== Proteins in extracellular vesicles from the human OCI-LY7 lymphoma cell line (1 to 285 of 2565) ==

Extracellular vesicles were isolated by size-exclusion chromatography from the culture of OCI-LY7, a human diffuse large B-cell lymphoma line of germinal-centre B-cell type. Vesicles carry membrane and cytoplasmic proteins of the cell that released them.

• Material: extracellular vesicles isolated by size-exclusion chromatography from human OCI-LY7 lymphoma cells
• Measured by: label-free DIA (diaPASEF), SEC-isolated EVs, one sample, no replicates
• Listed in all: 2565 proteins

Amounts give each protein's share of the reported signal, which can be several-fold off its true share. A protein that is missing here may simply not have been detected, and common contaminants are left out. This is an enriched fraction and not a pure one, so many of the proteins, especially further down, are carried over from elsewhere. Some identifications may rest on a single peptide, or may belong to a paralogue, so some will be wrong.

symbol	accession	name	abundance (%)	usual_location
ENO1	P06733	Alpha-enolase	2.7	cytoplasm and cell membrane
HLA-DRA	P01903	HLA class II histocompatibility antigen, DR alpha chain	2.1	cell membrane and endoplasmic reticulum
HSP90AB2P	Q58FF8	Putative heat shock protein HSP 90-beta 2	2	cytoplasm
CFL1	P23528	Cofilin-1	1.7	nucleus and cytoplasm
RPL24	P83731	Large ribosomal subunit protein eL24	1.7	cytoplasm
HSPA8	P11142	Heat shock cognate 71 kDa protein	1.6	cytoplasm and melanosome
HSP90AA1	P07900	Heat shock protein HSP 90-alpha	1.6	nucleus and cytoplasm
B2M	P61769	Beta-2-microglobulin	1.5	secreted and cell surface
TUBB4B	P68371	Tubulin beta-4B chain	1.4	cytoplasm and cytoskeleton
ACTB	P60709	Actin, cytoplasmic 1	1.4	cytoplasm and cytoskeleton
TUBA1B	P68363	Tubulin alpha-1B chain	1	cytoplasm and cytoskeleton
THBS1	P07996	Thrombospondin-1	1	secreted and cell surface
TCP1	P17987	T-complex protein 1 subunit alpha	0.91	cytoplasm and cytosol
EEF2	P13639	Elongation factor 2	0.9	cytoplasm and nucleus
MSN	P26038	Moesin	0.7	cell membrane and cytoplasm
NCK1	P16333	SH2/SH3 adapter protein NCK1	0.62	cytoplasm and endoplasmic reticulum
PKM	P14618	Pyruvate kinase PKM	0.6	cytoplasm and nucleus
SLC3A2	P08195	Amino acid transporter heavy chain SLC3A2	0.59	apical cell membrane and cell membrane
PPP1R16B	Q96T49	Protein phosphatase 1 regulatory inhibitor subunit 16B	0.59	cell membrane and nucleus
EEF1A1	P68104	Elongation factor 1-alpha 1	0.59	cytoplasm and nucleus
P0DOX6	P0DOX6	Immunoglobulin mu heavy chain	0.58	secreted and cell membrane
RPL28	P46779	Large ribosomal subunit protein eL28	0.57	cytoplasm
ACTN4	O43707	Alpha-actinin-4	0.52	nucleus and cytoplasm
H4C1	P62805	Histone H4	0.48	nucleus and chromosome
HSPE1	P61604	10 kDa heat shock protein, mitochondrial	0.45	mitochondrion
GAPDH	P04406	Glyceraldehyde-3-phosphate dehydrogenase	0.44	cytoplasm and cytosol
EEF1G	P26641	Elongation factor 1-gamma	0.44	
RAN	P62826	GTP-binding nuclear protein Ran	0.43	nucleus and cytoplasm
ICAM3	P32942	Intercellular adhesion molecule 3	0.43	membrane
PFN2	P35080	Profilin-2	0.42	cytoplasm and cytoskeleton
TPI1	P60174	Triosephosphate isomerase	0.41	cytoplasm
CCT3	P49368	T-complex protein 1 subunit gamma	0.4	cytoplasm
ANP32A	P39687	Acidic leucine-rich nuclear phosphoprotein 32 family member A	0.39	nucleus and cytoplasm
GNB1	P62873	Guanine nucleotide-binding protein G(I)/G(S)/G(T) subunit beta-1	0.38	
CLTC	Q00610	Clathrin heavy chain 1	0.38	cytoplasmic vesicle membrane and membrane
FASN	P49327	Fatty acid synthase	0.38	cytoplasm and melanosome
BMP1	P13497	Bone morphogenetic protein 1	0.37	Golgi and secreted
LARP1	Q6PKG0	La-related protein 1	0.35	cytoplasm and cytoplasmic granule
PSMA2	P25787	Proteasome subunit alpha type-2	0.35	cytoplasm and nucleus
CCT4	P50991	T-complex protein 1 subunit delta	0.34	cytoplasm and melanosome
TUBA1C	Q9BQE3	Tubulin alpha-1C chain	0.33	cytoplasm and cytoskeleton
YWHAZ	P63104	14-3-3 protein zeta/delta	0.33	cytoplasm and melanosome
EIF3A	Q14152	Eukaryotic translation initiation factor 3 subunit A	0.33	cytoplasm
PGK1	P00558	Phosphoglycerate kinase 1	0.32	cytoplasm and cytosol
PTPRC	P08575	Receptor-type tyrosine-protein phosphatase C	0.31	cell membrane and membrane raft
EIF4A1	P60842	Eukaryotic initiation factor 4A-I	0.31	cytoplasm and perinuclear region
SNRPE	P62304	Small nuclear ribonucleoprotein E	0.31	cytoplasm and cytosol
SRSF3	P84103	Serine/arginine-rich splicing factor 3	0.31	nucleus and cytoplasm
SLC1A4	P43007	Neutral amino acid transporter A	0.31	membrane and melanosome
UBA1	P22314	Ubiquitin-like modifier-activating enzyme 1	0.29	cytoplasm and mitochondrion
CCT8	P50990	T-complex protein 1 subunit theta	0.29	cytoplasm and cytoskeleton
PRDX1	Q06830	Peroxiredoxin-1	0.28	cytoplasm and melanosome
SERPINB9	P50453	Serpin B9	0.28	cytoplasm
MELTF	P08582	Melanotransferrin	0.28	cell membrane
H2AZ1/H2AZ2	P0C0S5	Histone H2A.Z	0.27	nucleus and chromosome
GARS1	P41250	Glycine--tRNA ligase	0.26	cytoplasm and cell projection
PFN1	P07737	Profilin-1	0.26	cytoplasm and cytoskeleton
GDI2	P50395	Rab GDP dissociation inhibitor beta	0.26	cytoplasm and membrane
XRCC6	P12956	X-ray repair cross-complementing protein 6	0.26	nucleus and chromosome
EZR	P15311	Ezrin	0.26	apical cell membrane and cell projection
ARHGDIB	P52566	Rho GDP-dissociation inhibitor 2	0.25	cytoplasm and cytosol
TOP1	P11387	DNA topoisomerase 1	0.25	nucleus and nucleolus
LIMA1	Q9UHB6	LIM domain and actin-binding protein 1	0.25	cytoplasm and cell junction
LAP3	P28838	Cytosol aminopeptidase	0.24	cytoplasm
GNB2	P62879	Guanine nucleotide-binding protein G(I)/G(S)/G(T) subunit beta-2	0.24	cytoplasm and perinuclear region
PRDX5	P30044	Peroxiredoxin-5, mitochondrial	0.24	mitochondrion and cytoplasm
PSMB10	P40306	Proteasome subunit beta type-10	0.24	cytoplasm and nucleus
H2AC4/H2AC25/H2AC6	P04908	Histone H2A type 1-B/E	0.23	nucleus and chromosome
RPS2	P15880	Small ribosomal subunit protein uS5	0.23	cytoplasm and nucleus
RPS17	P08708	Small ribosomal subunit protein eS17	0.22	cytoplasm and nucleus
PHGDH	O43175	D-3-phosphoglycerate dehydrogenase	0.22	
PEBP1	P30086	Phosphatidylethanolamine-binding protein 1	0.21	cytoplasm
PAICS	P22234	Bifunctional phosphoribosylaminoimidazole carboxylase/phosphoribosylaminoimidazole succinocarboxamide synthetase	0.21	
RPLP0	P05388	Large ribosomal subunit protein uL10	0.2	nucleus and cytoplasm
PLCG2	P16885	1-phosphatidylinositol 4,5-bisphosphate phosphodiesterase gamma-2	0.19	membrane raft
PSMB1	P20618	Proteasome subunit beta type-1	0.19	cytoplasm and nucleus
NARS1	O43776	Asparagine--tRNA ligase, cytoplasmic	0.19	cytoplasm
AIMP2	Q13155	Aminoacyl tRNA synthase complex-interacting multifunctional protein 2	0.19	cytoplasm and cytosol
RPS23	P62266	Small ribosomal subunit protein uS12	0.19	cytoplasm and cytosol
TLN1	Q9Y490	Talin-1	0.19	cell projection and ruffle membrane
SYPL1	Q16563	Synaptophysin-like protein 1	0.18	cytoplasmic vesicle membrane and melanosome
ICOSLG	O75144	ICOS ligand	0.18	cell membrane
ALDOA	P04075	Fructose-bisphosphate aldolase A	0.18	cytoplasm and myofibril
PSMB2	P49721	Proteasome subunit beta type-2	0.18	cytoplasm and nucleus
HAS1	Q92839	Hyaluronan synthase 1	0.18	membrane
RPS3	P23396	Small ribosomal subunit protein uS3	0.18	cytoplasm and nucleus
LDHA	P00338	L-lactate dehydrogenase A chain	0.18	cytoplasm
UBE2D1/UBE2D3/UBE2D2/…	P51668	Ubiquitin-conjugating enzyme E2 D1	0.18	cytoplasm
RAP1B	P61224	Ras-related protein Rap-1b	0.18	cell membrane and cytoplasm
RPL13A	P40429	Large ribosomal subunit protein uL13	0.17	cytoplasm
COL9A3	Q14050	Collagen alpha-3(IX) chain	0.17	secreted and extracellular space
ACTR3	P61158	Actin-related protein 3	0.17	cytoplasm and cytoskeleton
HMGB1	P09429	High mobility group protein B1	0.17	nucleus and chromosome
H2BC11/H2BC17/H2BC3/…	P06899	Histone H2B type 1-J	0.17	nucleus and chromosome
GSTP1	P09211	Glutathione S-transferase P	0.17	cytoplasm and mitochondrion
RACK1	P63244	Small ribosomal subunit protein RACK1	0.17	cell membrane and cytoplasm
ATP1B1	P05026	Sodium/potassium-transporting ATPase subunit beta-1	0.17	cell membrane and apical cell membrane
EIF3I	Q13347	Eukaryotic translation initiation factor 3 subunit I	0.16	cytoplasm
ASNS	P08243	Asparagine synthetase [glutamine-hydrolyzing]	0.16	
TUBB3	Q13509	Tubulin beta-3 chain	0.16	cytoplasm and cytoskeleton
COL6A3	P12111	Collagen alpha-3(VI) chain	0.16	secreted and extracellular space
DDT	P30046	D-dopachrome decarboxylase	0.16	cytoplasm
ACLY	P53396	ATP-citrate synthase	0.15	cytoplasm and cytosol
AHCY	P23526	Adenosylhomocysteinase	0.15	cytoplasm and melanosome
MAPRE1	Q15691	Microtubule-associated protein RP/EB family member 1	0.15	cytoplasm and cytoskeleton
PPP2R2A	P63151	Serine/threonine-protein phosphatase 2A 55 kDa regulatory subunit B alpha isoform	0.15	
KDM3A	Q9Y4C1	Lysine-specific demethylase 3A	0.15	cytoplasm and nucleus
NME2	P22392	Nucleoside diphosphate kinase B	0.15	cytoplasm and cell projection
CSNK2A1/CSNK2A3	P68400	Casein kinase II subunit alpha	0.15	nucleus
PPP6R3	Q5H9R7	Serine/threonine-protein phosphatase 6 regulatory subunit 3	0.15	cytoplasm and nucleus
YBX1	P67809	Y-box-binding protein 1	0.14	cytoplasm and nucleus
LCK	P06239	Tyrosine-protein kinase Lck	0.14	cell membrane and cytoplasm
CBX3	Q13185	Chromobox protein homolog 3	0.14	nucleus
PSMB3	P49720	Proteasome subunit beta type-3	0.14	cytoplasm and nucleus
XPO1	O14980	Exportin-1	0.14	cytoplasm and nucleus
CYB5R1	Q9UHQ9	NADH-cytochrome b5 reductase 1	0.14	membrane
SEPTIN7	Q16181	Septin-7	0.14	cytoplasm and chromosome
MS4A1	P11836	B-lymphocyte antigen CD20	0.14	cell membrane
PRG4	Q92954	Proteoglycan 4	0.14	secreted
PPP2CB/PPP2CA	P62714	Serine/threonine-protein phosphatase 2A catalytic subunit beta isoform	0.14	cytoplasm and nucleus
CD37	P11049	Leukocyte antigen CD37	0.14	cell membrane
SLC1A5	Q15758	Neutral amino acid transporter B(0)	0.14	cell membrane and melanosome
HSP90AB1	P08238	Heat shock protein HSP 90-beta	0.14	cytoplasm and melanosome
VCP	P55072	Transitional endoplasmic reticulum ATPase	0.14	cytoplasm and cytosol
CAND1	Q86VP6	Cullin-associated NEDD8-dissociated protein 1	0.13	cytoplasm and nucleus
PDCD6	O75340	Programmed cell death protein 6	0.13	endoplasmic reticulum and cytoplasmic vesicle
PAFAH1B2	P68402	Platelet-activating factor acetylhydrolase IB subunit alpha2	0.13	cytoplasm
LAMB1	P07942	Laminin subunit beta-1	0.13	secreted and extracellular space
HSPA4	P34932	Heat shock 70 kDa protein 4	0.13	cytoplasm
MACROH2A1	O75367	Core histone macro-H2A.1	0.13	nucleus and chromosome
LRP1	Q07954	Prolow-density lipoprotein receptor-related protein 1	0.13	cell membrane and membrane
ARPC4	P59998	Actin-related protein 2/3 complex subunit 4	0.13	cytoplasm and cytoskeleton
XRCC5	P13010	X-ray repair cross-complementing protein 5	0.13	nucleus and nucleolus
SEPTIN9	Q9UHD8	Septin-9	0.13	cytoplasm and cytoskeleton
TUBB8	Q3ZCM7	Tubulin beta-8 chain	0.13	cytoplasm and cytoskeleton
ADSL	P30566	Adenylosuccinate lyase	0.13	
SPTAN1	Q13813	Spectrin alpha chain, non-erythrocytic 1	0.13	cytoplasm and cytoskeleton
CLIC1	O00299	Chloride intracellular channel protein 1	0.13	nucleus and cytoplasm
RPL9	P32969	Large ribosomal subunit protein uL6	0.13	cytoplasm
ZBTB32	Q9Y2Y4	Zinc finger and BTB domain-containing protein 32	0.13	nucleus
TKT	P29401	Transketolase	0.13	
RPSA	P08865	Small ribosomal subunit protein uS2	0.13	cell membrane and cytoplasm
MYH9	P35579	Myosin-9	0.12	cytoplasm and cytoskeleton
AARS1	P49588	Alanine--tRNA ligase, cytoplasmic	0.12	cytoplasm and nucleus
RPL5	P46777	Large ribosomal subunit protein uL18	0.12	cytoplasm and nucleus
COL6A2	P12110	Collagen alpha-2(VI) chain	0.12	secreted and extracellular space
KIF23	Q02241	Kinesin-like protein KIF23	0.12	nucleus and cytoplasm
CCT2	P78371	T-complex protein 1 subunit beta	0.12	cytoplasm
DYNC1H1	Q14204	Cytoplasmic dynein 1 heavy chain 1	0.12	cytoplasm and cytoskeleton
HSPH1	Q92598	Heat shock protein 105 kDa	0.12	cytoplasm
PGAM1	P18669	Phosphoglycerate mutase 1	0.12	
S100A9	P06702	Protein S100-A9	0.11	secreted and cytoplasm
RPL4	P36578	Large ribosomal subunit protein uL4	0.11	cytoplasm
SNRNP200	O75643	U5 small nuclear ribonucleoprotein 200 kDa helicase	0.11	nucleus
CD38	P28907	ADP-ribosyl cyclase/cyclic ADP-ribose hydrolase 1	0.11	cell surface and membrane
RPL14	P50914	Large ribosomal subunit protein eL14	0.11	cytoplasm
MIF	P14174	Macrophage migration inhibitory factor	0.11	secreted and cytoplasm
H2AC11/H2AC7/H2AC12/…	P0C0S8	Histone H2A type 1	0.11	nucleus and chromosome
SLC4A7	Q9Y6M7	Sodium bicarbonate cotransporter 3	0.11	basolateral cell membrane and apical cell membrane
ANXA11	P50995	Annexin A11	0.11	cytoplasm and melanosome
PSMD2	Q13200	26S proteasome non-ATPase regulatory subunit 2	0.11	
EHD3	Q9NZN3	EH domain-containing protein 3	0.11	recycling endosome membrane and cell membrane
MDM2	Q00987	E3 ubiquitin-protein ligase Mdm2	0.11	nucleus and nucleoplasm
RPS24	P62847	Small ribosomal subunit protein eS24	0.11	cytoplasm and nucleus
PSMA6	P60900	Proteasome subunit alpha type-6	0.11	cytoplasm and nucleus
TSPAN14	Q8NG11	Tetraspanin-14	0.11	cell membrane
TUBB	P07437	Tubulin beta chain	0.11	cytoplasm and cytoskeleton
RAB7A	P51149	Ras-related protein Rab-7a	0.1	cytoplasmic vesicle and phagosome membrane
MTHFD1	P11586	C-1-tetrahydrofolate synthase, cytoplasmic	0.1	cytoplasm
LYN	P07948	Tyrosine-protein kinase Lyn	0.1	cell membrane and nucleus
MME	P08473	Neprilysin	0.1	cell membrane
COL6A1	P12109	Collagen alpha-1(VI) chain	0.1	secreted and extracellular space
SRI	P30626	Sorcin	0.1	cytoplasm and sarcoplasmic reticulum membrane
HLA-B	P01889	HLA class I histocompatibility antigen, B alpha chain	0.1	cell membrane and endoplasmic reticulum
NPM1	P06748	Nucleophosmin	0.1	nucleus and nucleolus
NIF3L1	Q9GZT8	NIF3-like protein 1	0.1	cytoplasm and nucleus
HLA-DRB1	P01911	HLA class II histocompatibility antigen, DRB1 beta chain	0.1	cell membrane and endoplasmic reticulum
TNC	P24821	Tenascin	0.1	secreted and extracellular space
EIF3D	O15371	Eukaryotic translation initiation factor 3 subunit D	0.1	cytoplasm
NUTF2	P61970	Nuclear transport factor 2	0.099	cytoplasm and cytosol
HLA-DPB1	P04440	HLA class II histocompatibility antigen, DP beta 1 chain	0.098	cell membrane and endoplasmic reticulum
ENO2	P09104	Gamma-enolase	0.098	cytoplasm and cell membrane
ARF1	P84077	ADP-ribosylation factor 1	0.097	Golgi and synapse
NWD1	Q149M9	NACHT domain- and WD repeat-containing protein 1	0.097	cytoplasm and cytosol
ACSL4	O60488	Long-chain-fatty-acid--CoA ligase 4	0.097	mitochondrion and peroxisome
ATIC	P31939	Bifunctional purine biosynthesis protein ATIC	0.096	cytoplasm and cytosol
CPA4	Q9UI42	Carboxypeptidase A4	0.095	secreted
SMPD1	P17405	Sphingomyelin phosphodiesterase	0.095	lysosome and lipid droplet
COL4A1	P02462	Collagen alpha-1(IV) chain	0.095	secreted and extracellular space
RAB11B	Q15907	Ras-related protein Rab-11B	0.095	recycling endosome membrane and cytoplasmic vesicle
RPS7	P62081	Small ribosomal subunit protein eS7	0.095	cytoplasm and cytoskeleton
CPNE1	Q99829	Copine-1	0.094	nucleus and cytoplasm
CCT5	P48643	T-complex protein 1 subunit epsilon	0.093	cytoplasm and cytoskeleton
TFRC	P02786	Transferrin receptor protein 1	0.093	cell membrane and melanosome
YWHAQ	P27348	14-3-3 protein theta	0.092	cytoplasm
DDX39B	Q13838	Spliceosome RNA helicase DDX39B	0.092	nucleus and cytoplasm
IRGQ	Q8WZA9	Immunity-related GTPase family Q protein	0.091	lysosome and cytoplasmic vesicle
DPYSL2	Q16555	Dihydropyrimidinase-related protein 2	0.091	cytoplasm and cytosol
RFC1	P35251	Replication factor C subunit 1	0.09	nucleus
ASS1	P00966	Argininosuccinate synthase	0.09	cytoplasm and cytosol
HADH	Q16836	Hydroxyacyl-coenzyme A dehydrogenase, mitochondrial	0.089	mitochondrion
S100A14	Q9HCY8	Protein S100-A14	0.089	cytoplasm
GNAI2	P04899	Guanine nucleotide-binding protein G(i) subunit alpha-2	0.089	cytoplasm and cytoskeleton
PDCD6IP	Q8WUM4	Programmed cell death 6-interacting protein	0.088	cytoplasm and cytosol
EIF3K	Q9UBQ5	Eukaryotic translation initiation factor 3 subunit K	0.088	nucleus and cytoplasm
FERMT3	Q86UX7	Fermitin family homolog 3	0.087	cell projection and podosome
CD19	P15391	B-lymphocyte antigen CD19	0.086	cell membrane and membrane raft
CTSC	P53634	Dipeptidyl peptidase 1	0.086	lysosome
EIF2S1	P05198	Eukaryotic translation initiation factor 2 subunit 1	0.086	cytoplasm and stress granule
TUBA4A	P68366	Tubulin alpha-4A chain	0.085	cytoplasm and cytoskeleton
PRDX2	P32119	Peroxiredoxin-2	0.085	cytoplasm
PRKDC	P78527	DNA-dependent protein kinase catalytic subunit	0.085	nucleus and nucleolus
RHOA	P61586	Transforming protein RhoA	0.085	cell membrane and cytoplasm
EIF3E	P60228	Eukaryotic translation initiation factor 3 subunit E	0.085	cytoplasm and nucleus
RPS5	P46782	Small ribosomal subunit protein uS7	0.085	cytoplasm and nucleus
GRB2	P62993	Growth factor receptor-bound protein 2	0.084	nucleus and cytoplasm
DHX9	Q08211	ATP-dependent RNA helicase A	0.084	nucleus and nucleoplasm
RGS19	P49795	Regulator of G-protein signaling 19	0.084	membrane
HMCN1	Q96RW7	Hemicentin-1	0.083	secreted and extracellular space
CLIC4	Q9Y696	Chloride intracellular channel protein 4	0.083	cytoplasm and cytoskeleton
SARS1	P49591	Serine--tRNA ligase, cytoplasmic	0.082	cytoplasm and nucleus
STMN2	Q93045	Stathmin-2	0.082	cytoplasm and perinuclear region
SDCBP	O00560	Syntenin-1	0.082	cell junction and focal adhesion
PDCD2L	Q9BRP1	Programmed cell death protein 2-like	0.082	
NRAS	P01111	GTPase NRas	0.082	cell membrane and Golgi
TPP2	P29144	Tripeptidyl-peptidase 2	0.081	cytoplasm and nucleus
DSP	P15924	Desmoplakin	0.081	cell junction and desmosome
EIF3B	P55884	Eukaryotic translation initiation factor 3 subunit B	0.08	cytoplasm and stress granule
RIC8A	Q9NPQ8	Chaperone Ric-8A	0.08	cytoplasm and cell cortex
GNPDA1	P46926	Glucosamine-6-phosphate deaminase 1	0.08	cytoplasm
CDC37	Q16543	Hsp90 co-chaperone Cdc37	0.08	cytoplasm
PAFAH1B1	P43034	Platelet-activating factor acetylhydrolase IB subunit beta	0.08	cytoplasm and cytoskeleton
XPNPEP1	Q9NQW7	Xaa-Pro aminopeptidase 1	0.08	cytoplasm and cytosol
ACAN	P16112	Aggrecan core protein	0.079	secreted and extracellular space
RPS11	P62280	Small ribosomal subunit protein uS17	0.079	cytoplasm and nucleus
MGLL	Q99685	Monoglyceride lipase	0.078	cytoplasm and cytosol
RPS4X	P62701	Small ribosomal subunit protein eS4, X isoform	0.078	cytoplasm and nucleus
NCL	P19338	Nucleolin	0.078	nucleus and nucleolus
DARS1	P14868	Aspartate--tRNA ligase, cytoplasmic	0.078	cytoplasm and cytosol
RPL18A	Q02543	Large ribosomal subunit protein eL20	0.078	cytoplasm
PRDX6	P30041	Peroxiredoxin-6	0.077	cytoplasm and lysosome
RPL7	P18124	Large ribosomal subunit protein uL30	0.077	cytoplasm
SEC23B	Q15437	Protein transport protein Sec23B	0.077	cytoplasmic vesicle and copii-coated vesicle membrane
DHPS	P49366	Deoxyhypusine synthase	0.077	
ARF6	P62330	ADP-ribosylation factor 6	0.077	cytoplasm and cytosol
PSAT1	Q9Y617	Phosphoserine aminotransferase	0.077	
EPRS1	P07814	Bifunctional glutamate/proline--tRNA ligase	0.076	cytoplasm and cytosol
PFAS	O15067	Phosphoribosylformylglycinamidine synthase	0.076	cytoplasm
DDX42	Q86XP3	ATP-dependent RNA helicase DDX42	0.075	cytoplasm and nucleus
GPI	P06744	Glucose-6-phosphate isomerase	0.075	cytoplasm and secreted
PNP	P00491	Purine nucleoside phosphorylase	0.074	cytoplasm
CAD	P27708	Multifunctional protein CAD	0.074	cytoplasm and nucleus
QSOX1	O00391	Sulfhydryl oxidase 1	0.074	Golgi and secreted
VARS1	P26640	Valine--tRNA ligase	0.074	
DDX18	Q9NVP1	ATP-dependent RNA helicase DDX18	0.073	nucleus and nucleolus
RPL27	P61353	Large ribosomal subunit protein eL27	0.073	cytoplasm and cytosol
HNRNPH1	P31943	Heterogeneous nuclear ribonucleoprotein H	0.073	nucleus and nucleoplasm
SOD1	P00441	Superoxide dismutase [Cu-Zn]	0.073	cytoplasm and nucleus
TSN	Q15631	Translin	0.073	cytoplasm and nucleus
FARSA	Q9Y285	Phenylalanine--tRNA ligase alpha subunit	0.072	cytoplasm
HLA-DQA1	P01909	HLA class II histocompatibility antigen, DQ alpha 1 chain	0.072	cell membrane and endoplasmic reticulum
CAP1	Q01518	Adenylyl cyclase-associated protein 1	0.072	cell membrane
SF3B6	Q9Y3B4	Splicing factor 3B subunit 6	0.072	nucleus
SRPRA	P08240	Signal recognition particle receptor subunit alpha	0.072	endoplasmic reticulum
EVL	Q9UI08	Ena/VASP-like protein	0.072	cytoplasm and cytoskeleton
RPL15	P61313	Large ribosomal subunit protein eL15	0.072	cytoplasm
RPS8	P62241	Small ribosomal subunit protein eS8	0.071	cytoplasm and membrane
EIF3H	O15372	Eukaryotic translation initiation factor 3 subunit H	0.071	cytoplasm
TPM3	P06753	Tropomyosin alpha-3 chain	0.071	cytoplasm and cytoskeleton
HLA-DPA1	P20036	HLA class II histocompatibility antigen, DP alpha 1 chain	0.071	cell membrane and endoplasmic reticulum
EIF4E	P06730	Eukaryotic translation initiation factor 4E	0.071	cytoplasm and p-body
TSPAN4	O14817	Tetraspanin-4	0.07	cell membrane
SND1	Q7KZF4	Staphylococcal nuclease domain-containing protein 1	0.069	cytoplasm and nucleus
RELN	P78509	Reelin	0.069	secreted and extracellular space
CLSTN1	O94985	Calsyntenin-1	0.069	postsynaptic cell membrane and endoplasmic reticulum
HNRNPR	O43390	Heterogeneous nuclear ribonucleoprotein R	0.068	nucleus and microsome
LCP1	P13796	Plastin-2	0.068	cytoplasm and cytoskeleton
PSME3	P61289	Proteasome activator complex subunit 3	0.068	nucleus and cytoplasm
RPL12	P30050	Large ribosomal subunit protein uL11	0.067	cytoplasm
FAP	Q12884	Prolyl endopeptidase FAP	0.067	cell surface and cell membrane
AHSA1	O95433	Activator of 90 kDa heat shock protein ATPase homolog 1	0.067	cytoplasm and cytosol
EEF1B2	P24534	Elongation factor 1-beta	0.067	
AFM	P43652	Afamin	0.067	secreted
ITGAL	P20701	Integrin alpha-L	0.067	cell membrane
ERBIN	Q96RT1	Erbin	0.066	cell junction and hemidesmosome

Antigen-presentation proteins (HLA-DRA, B2M) and the IgM heavy chain rank near the top, as expected for vesicles shed by a B-cell line. Cytoskeletal proteins, chaperones and glycolytic enzymes such as ENO1, PKM, GAPDH and TPI1 are also prominent; these cytosolic proteins are commonly packaged into vesicles.